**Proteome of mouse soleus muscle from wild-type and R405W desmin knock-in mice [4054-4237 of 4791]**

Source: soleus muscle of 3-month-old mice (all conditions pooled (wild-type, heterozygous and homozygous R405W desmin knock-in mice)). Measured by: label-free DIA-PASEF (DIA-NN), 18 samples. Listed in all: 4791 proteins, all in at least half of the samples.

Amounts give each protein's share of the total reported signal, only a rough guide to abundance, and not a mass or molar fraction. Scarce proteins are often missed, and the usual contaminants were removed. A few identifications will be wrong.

| rank | gene | protein | share (ppm) | found in |
| --- | --- | --- | --- | --- |
| 4054 | Vrk3 | Serine/threonine-protein kinase VRK3 | 11 | 18/18 |
| 4055 | Whr1 | Winged helix repair factor 1 | 11 | 12/18 |
| 4056 | Frg1 | Protein FRG1 | 11 | 18/18 |
| 4057 | Q8R3Y5 | Uncharacterized protein C19orf47 homolog | 11 | 18/18 |
| 4058 | Atg4d | Cysteine protease ATG4D | 11 | 14/18 |
| 4059 | Poglut2 | Protein O-glucosyltransferase 2 | 11 | 18/18 |
| 4060 | Adam10 | Disintegrin and metalloproteinase domain-containing protein 10 | 11 | 16/18 |
| 4061 | Mpv17 | Mitochondrial inner membrane protein Mpv17 | 11 | 16/18 |
| 4062 | Nelfcd | Negative elongation factor D | 11 | 18/18 |
| 4063 | Aqp4 | Aquaporin-4 | 11 | 14/18 |
| 4064 | Cux1 | Homeobox protein cut-like 1 | 11 | 18/18 |
| 4065 | Abcb11 | Bile salt export pump | 11 | 18/18 |
| 4066 | Tax1bp1 | Tax1-binding protein 1 homolog | 11 | 18/18 |
| 4067 | Plxnb2 | Plexin-B2 | 11 | 18/18 |
| 4068 | Vps51 | Vacuolar protein sorting-associated protein 51 homolog | 11 | 18/18 |
| 4069 | Cep43 | Centrosomal protein 43 | 11 | 18/18 |
| 4070 | Rftn1 | Raftlin | 11 | 18/18 |
| 4071 | Lgals9 | Galectin-9 | 11 | 17/18 |
| 4072 | Tmod2 | Tropomodulin-2 | 11 | 18/18 |
| 4073 | Sel1l | Protein sel-1 homolog 1 | 11 | 18/18 |
| 4074 | Rab3d/Rab3b | Ras-related protein Rab-3D | 11 | 17/18 |
| 4075 | Lrba | Lipopolysaccharide-responsive and beige-like anchor protein | 11 | 18/18 |
| 4076 | Znf593 | Zinc finger protein 593 | 11 | 17/18 |
| 4077 | Dusp14 | Dual specificity protein phosphatase 14 | 11 | 16/18 |
| 4078 | Tmem30a | Cell cycle control protein 50A | 11 | 17/18 |
| 4079 | Seh1l | Nucleoporin SEH1 | 11 | 17/18 |
| 4080 | Mrm3 | rRNA methyltransferase 3, mitochondrial | 11 | 18/18 |
| 4081 | Pigt | GPI-anchor transamidase component PIGT | 11 | 16/18 |
| 4082 | Ankrd28 | Serine/threonine-protein phosphatase 6 regulatory ankyrin repeat subunit A | 11 | 18/18 |
| 4083 | Ttc1 | Tetratricopeptide repeat protein 1 | 11 | 17/18 |
| 4084 | Snrpb2 | U2 small nuclear ribonucleoprotein B'' | 11 | 14/18 |
| 4085 | Osbpl6 | Oxysterol-binding protein-related protein 6 | 11 | 15/18 |
| 4086 | Bche | Cholinesterase | 11 | 17/18 |
| 4087 | Focad | Focadhesin | 11 | 18/18 |
| 4088 | Dis3 | Exosome complex exonuclease RRP44 | 11 | 18/18 |
| 4089 | Ogfod1 | Prolyl 3-hydroxylase OGFOD1 | 11 | 16/18 |
| 4090 | Nudt5 | ADP-sugar pyrophosphatase | 11 | 17/18 |
| 4091 | Vps37a | Vacuolar protein sorting-associated protein 37A | 11 | 17/18 |
| 4092 | Pes1 | Pescadillo homolog | 11 | 18/18 |
| 4093 | Arfgap3 | ADP-ribosylation factor GTPase-activating protein 3 | 11 | 15/18 |
| 4094 | Apba3 | Amyloid-beta A4 precursor protein-binding family A member 3 | 11 | 17/18 |
| 4095 | Nprl2 | GATOR1 complex protein NPRL2 | 11 | 13/18 |
| 4096 | Zfr | Zinc finger RNA-binding protein | 11 | 17/18 |
| 4097 | Vars2 | Valine--tRNA ligase, mitochondrial | 11 | 18/18 |
| 4098 | Casp6 | Caspase-6 | 11 | 17/18 |
| 4099 | Dars2 | Aspartate--tRNA ligase, mitochondrial | 11 | 18/18 |
| 4100 | Exosc6 | Exosome complex component MTR3 | 11 | 18/18 |
| 4101 | Ctps2 | CTP synthase 2 | 11 | 18/18 |
| 4102 | Stx17 | Syntaxin-17 | 11 | 18/18 |
| 4103 | Akap8l | A-kinase anchor protein 8-like | 11 | 17/18 |
| 4104 | Zfp91 | E3 ubiquitin-protein ligase ZFP91 | 11 | 15/18 |
| 4105 | Mta1 | Metastasis-associated protein MTA1 | 11 | 18/18 |
| 4106 | Mettl5 | rRNA N(6)-adenosine-methyltransferase METTL5 | 11 | 14/18 |
| 4107 | Ttc32 | Tetratricopeptide repeat protein 32 | 10 | 16/18 |
| 4108 | Scara5 | Scavenger receptor class A member 5 | 10 | 18/18 |
| 4109 | Dlgap4 | Disks large-associated protein 4 | 10 | 17/18 |
| 4110 | Fkbp7 | Peptidyl-prolyl cis-trans isomerase FKBP7 | 10 | 16/18 |
| 4111 | Znf638 | Zinc finger protein 638 | 10 | 18/18 |
| 4112 | Diaph2 | Protein diaphanous homolog 2 | 10 | 17/18 |
| 4113 | Wdr18 | WD repeat-containing protein 18 | 10 | 17/18 |
| 4114 | Kptn | KICSTOR complex protein kaptin | 10 | 17/18 |
| 4115 | Dmpk | Myotonin-protein kinase | 10 | 18/18 |
| 4116 | Adcy9 | Adenylate cyclase type 9 | 10 | 17/18 |
| 4117 | Pxdn | Peroxidasin homolog | 10 | 18/18 |
| 4118 | Sp3 | Transcription factor Sp3 | 10 | 17/18 |
| 4119 | Plekha2 | Pleckstrin homology domain-containing family A member 2 | 10 | 18/18 |
| 4120 | Tbx4 | T-box transcription factor TBX4 | 10 | 12/18 |
| 4121 | Nelfa | Negative elongation factor A | 10 | 14/18 |
| 4122 | Rabgap1l | Rab GTPase-activating protein 1-like | 10 | 16/18 |
| 4123 | Spata13/Arhgef9/Arhgef4 | Spermatogenesis-associated protein 13 | 10 | 12/18 |
| 4124 | Lsmem1 | Leucine-rich single-pass membrane protein 1 | 10 | 18/18 |
| 4125 | Sgce | Epsilon-sarcoglycan | 10 | 17/18 |
| 4126 | Csk | Tyrosine-protein kinase CSK | 10 | 17/18 |
| 4127 | Sil1 | Nucleotide exchange factor SIL1 | 10 | 18/18 |
| 4128 | H2-Ab1 | H-2 class II histocompatibility antigen, A beta chain | 10 | 17/18 |
| 4129 | Ccser2 | Serine-rich coiled-coil domain-containing protein 2 | 10 | 16/18 |
| 4130 | Selenom | Selenoprotein M | 10 | 14/18 |
| 4131 | Rnf214 | RING finger protein 214 | 10 | 16/18 |
| 4132 | Wdtc1 | WD and tetratricopeptide repeats protein 1 | 10 | 17/18 |
| 4133 | Gpt2 | Alanine aminotransferase 2 | 10 | 18/18 |
| 4134 | Itfg2 | KICSTOR complex protein ITFG2 | 10 | 18/18 |
| 4135 | Calcoco1 | Calcium-binding and coiled-coil domain-containing protein 1 | 10 | 17/18 |
| 4136 | F10 | Coagulation factor X | 10 | 13/18 |
| 4137 | Slc29a1 | Equilibrative nucleoside transporter 1 | 10 | 15/18 |
| 4138 | Ifrd1 | Interferon-related developmental regulator 1 | 10 | 18/18 |
| 4139 | Cog7 | Conserved oligomeric Golgi complex subunit 7 | 10 | 18/18 |
| 4140 | Prkra | Interferon-inducible double-stranded RNA-dependent protein kinase activator A | 10 | 17/18 |
| 4141 | Necap1 | Adaptin ear-binding coat-associated protein 1 | 10 | 14/18 |
| 4142 | Sdcbp | Syntenin-1 | 10 | 14/18 |
| 4143 | Hdac1 | Histone deacetylase 1 | 10 | 17/18 |
| 4144 | Fam185a | Protein FAM185A | 10 | 17/18 |
| 4145 | Uevld | Ubiquitin-conjugating enzyme E2 variant 3 | 10 | 18/18 |
| 4146 | Tbx1 | T-box transcription factor TBX1 | 10 | 11/18 |
| 4147 | Rabep1 | Rab GTPase-binding effector protein 1 | 10 | 18/18 |
| 4148 | Tmem33 | Transmembrane protein 33 | 10 | 18/18 |
| 4149 | Rbsn | Rabenosyn-5 | 10 | 17/18 |
| 4150 | Prg4 | Proteoglycan 4 | 10 | 14/18 |
| 4151 | Klhl24 | Kelch-like protein 24 | 10 | 13/18 |
| 4152 | Ints3 | Integrator complex subunit 3 | 10 | 16/18 |
| 4153 | Pdcd11 | Protein RRP5 homolog | 10 | 18/18 |
| 4154 | Dip2b | Disco-interacting protein 2 homolog B | 10 | 18/18 |
| 4155 | Cpt1a | Carnitine O-palmitoyltransferase 1, liver isoform | 10 | 16/18 |
| 4156 | Mtfmt | Methionyl-tRNA formyltransferase, mitochondrial | 10 | 17/18 |
| 4157 | Pacs2 | Phosphofurin acidic cluster sorting protein 2 | 10 | 18/18 |
| 4158 | Znf326 | DBIRD complex subunit ZNF326 | 10 | 17/18 |
| 4159 | Lmod1 | Leiomodin-1 | 10 | 18/18 |
| 4160 | Grb10 | Growth factor receptor-bound protein 10 | 10 | 17/18 |
| 4161 | Spryd7 | SPRY domain-containing protein 7 | 10 | 17/18 |
| 4162 | Klf13 | Krueppel-like factor 13 | 9.9 | 18/18 |
| 4163 | Hemk2 | Methyltransferase HEMK2 | 9.9 | 18/18 |
| 4164 | Matn4 | Matrilin-4 | 9.9 | 13/18 |
| 4165 | Prorp | Mitochondrial ribonuclease P catalytic subunit | 9.9 | 18/18 |
| 4166 | Keap1 | Kelch-like ECH-associated protein 1 | 9.9 | 15/18 |
| 4167 | Rxrb/Rxrg/Rxra | Retinoic acid receptor RXR-beta | 9.9 | 18/18 |
| 4168 | Mxra8 | Matrix remodeling-associated protein 8 | 9.9 | 16/18 |
| 4169 | Exosc8 | Exosome complex component RRP43 | 9.9 | 14/18 |
| 4170 | Scarb1 | Scavenger receptor class B member 1 | 9.9 | 16/18 |
| 4171 | Selenof | Selenoprotein F | 9.9 | 16/18 |
| 4172 | Reps1 | RalBP1-associated Eps domain-containing protein 1 | 9.9 | 18/18 |
| 4173 | Kct2 | Keratinocyte-associated transmembrane protein 2 | 9.8 | 17/18 |
| 4174 | Aaas | Aladin | 9.8 | 18/18 |
| 4175 | Masp1 | Mannan-binding lectin serine protease 1 | 9.8 | 18/18 |
| 4176 | Q91V76 | Ester hydrolase C11orf54 homolog | 9.8 | 18/18 |
| 4177 | Vps13a | Intermembrane lipid transfer protein VPS13A | 9.8 | 18/18 |
| 4178 | Xab2 | Pre-mRNA-splicing factor SYF1 | 9.8 | 17/18 |
| 4179 | Chil3 | Chitinase-like protein 3 | 9.8 | 16/18 |
| 4180 | Dym | Dymeclin | 9.8 | 17/18 |
| 4181 | Tsc22d1 | TSC22 domain family protein 1 | 9.7 | 16/18 |
| 4182 | Ngdn | Neuroguidin | 9.7 | 15/18 |
| 4183 | Zc3h11a | Zinc finger CCCH domain-containing protein 11A | 9.7 | 17/18 |
| 4184 | Utp3 | Something about silencing protein 10 | 9.7 | 15/18 |
| 4185 | Mkln1 | Muskelin | 9.7 | 16/18 |
| 4186 | Sphk2 | Sphingosine kinase 2 | 9.7 | 18/18 |
| 4187 | Zc3h14 | Zinc finger CCCH domain-containing protein 14 | 9.7 | 17/18 |
| 4188 | Pla2g15 | Lysosomal phospholipase A and acyltransferase | 9.7 | 17/18 |
| 4189 | Nipsnap3b | Protein NipSnap homolog 3B | 9.7 | 16/18 |
| 4190 | Abhd6 | Monoacylglycerol lipase ABHD6 | 9.7 | 17/18 |
| 4191 | Vcpip1 | Deubiquitinating protein VCPIP1 | 9.7 | 18/18 |
| 4192 | Bloc1s1 | Biogenesis of lysosome-related organelles complex 1 subunit 1 | 9.7 | 17/18 |
| 4193 | Dvl1 | Segment polarity protein dishevelled homolog DVL-1 | 9.7 | 18/18 |
| 4194 | Shoc2 | Leucine-rich repeat protein SHOC-2 | 9.7 | 18/18 |
| 4195 | Saal1 | Protein SAAL1 | 9.7 | 15/18 |
| 4196 | Stat5a | Signal transducer and activator of transcription 5A | 9.7 | 18/18 |
| 4197 | Commd10 | COMM domain-containing protein 10 | 9.7 | 17/18 |
| 4198 | Plekho2 | Pleckstrin homology domain-containing family O member 2 | 9.7 | 16/18 |
| 4199 | Trim27 | Zinc finger protein RFP | 9.6 | 12/18 |
| 4200 | Pde7a | High affinity 3',5'-cyclic-AMP phosphodiesterase 7A | 9.6 | 12/18 |
| 4201 | Gtf2f2 | General transcription factor IIF subunit 2 | 9.6 | 14/18 |
| 4202 | Evc2 | Limbin | 9.6 | 15/18 |
| 4203 | Rpl7l1 | Large ribosomal subunit protein uL30-like 1 | 9.6 | 18/18 |
| 4204 | Nemf | Ribosome quality control complex subunit NEMF | 9.6 | 14/18 |
| 4205 | Ncbp3 | Nuclear cap-binding protein subunit 3 | 9.5 | 16/18 |
| 4206 | Tbc1d9b | TBC1 domain family member 9B | 9.5 | 18/18 |
| 4207 | Parp9 | Protein mono-ADP-ribosyltransferase PARP9 | 9.5 | 13/18 |
| 4208 | Mapkapk3 | MAP kinase-activated protein kinase 3 | 9.5 | 18/18 |
| 4209 | Sf3b5 | Splicing factor 3B subunit 5 | 9.5 | 16/18 |
| 4210 | C4bpa | C4b-binding protein | 9.5 | 18/18 |
| 4211 | P01807 | Ig heavy chain V region X44 | 9.5 | 18/18 |
| 4212 | P01668 | Ig kappa chain V-III region PC 7210 | 9.5 | 18/18 |
| 4213 | Tpgs1 | Tubulin polyglutamylase complex subunit 1 | 9.4 | 14/18 |
| 4214 | Fat3 | Protocadherin Fat 3 | 9.4 | 10/18 |
| 4215 | Myo1e | Unconventional myosin-Ie | 9.4 | 15/18 |
| 4216 | Pacrg | Parkin coregulated gene protein homolog | 9.4 | 14/18 |
| 4217 | Bysl | Bystin | 9.4 | 18/18 |
| 4218 | Dock1 | Dedicator of cytokinesis protein 1 | 9.4 | 18/18 |
| 4219 | Scyl1 | N-terminal kinase-like protein | 9.4 | 16/18 |
| 4220 | Brap | BRCA1-associated protein | 9.4 | 18/18 |
| 4221 | Zswim8 | Zinc finger SWIM domain-containing protein 8 | 9.4 | 16/18 |
| 4222 | Camsap2 | Calmodulin-regulated spectrin-associated protein 2 | 9.4 | 13/18 |
| 4223 | Tra2a | Transformer-2 protein homolog alpha | 9.4 | 11/18 |
| 4224 | Wipf3 | WAS/WASL-interacting protein family member 3 | 9.4 | 16/18 |
| 4225 | Galnt1/Galnt13 | Polypeptide N-acetylgalactosaminyltransferase 1 | 9.4 | 18/18 |
| 4226 | Acss3 | Acyl-CoA synthetase short-chain family member 3, mitochondrial | 9.4 | 16/18 |
| 4227 | Dpp7 | Dipeptidyl peptidase 2 | 9.4 | 18/18 |
| 4228 | Pex13 | Peroxisomal membrane protein PEX13 | 9.4 | 15/18 |
| 4229 | Gab1 | GRB2-associated-binding protein 1 | 9.4 | 17/18 |
| 4230 | Rpp30 | Ribonuclease P protein subunit p30 | 9.4 | 17/18 |
| 4231 | Rnf31 | E3 ubiquitin-protein ligase RNF31 | 9.4 | 16/18 |
| 4232 | Pih1d1 | PIH1 domain-containing protein 1 | 9.4 | 16/18 |
| 4233 | Commd7 | COMM domain-containing protein 7 | 9.3 | 16/18 |
| 4234 | Arid1a | AT-rich interactive domain-containing protein 1A | 9.3 | 17/18 |
| 4235 | Osbpl8 | Oxysterol-binding protein-related protein 8 | 9.3 | 18/18 |
| 4236 | Chat | Choline O-acetyltransferase | 9.3 | 12/18 |
| 4237 | Haus8 | HAUS augmin-like complex subunit 8 | 9.3 | 12/18 |